# Aedes aegypti 5564593 – Valine--tRNA ligase

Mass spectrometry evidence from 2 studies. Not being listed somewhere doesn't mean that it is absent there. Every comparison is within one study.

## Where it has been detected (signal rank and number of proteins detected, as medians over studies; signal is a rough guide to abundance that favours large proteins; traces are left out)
- Aag-2 cells | rank 390 of 1400 (1 study)
- Aag-2 cells (Aedes aegypti with Chikungunya virus) | rank 410 of 1300 (1 study)
- testis (Aedes aegypti with Wolbachia pipientis) | rank 680 of 2400 (1 study)
- embryo (Aedes aegypti with Wolbachia pipientis) | rank 530 of 1000 (1 study)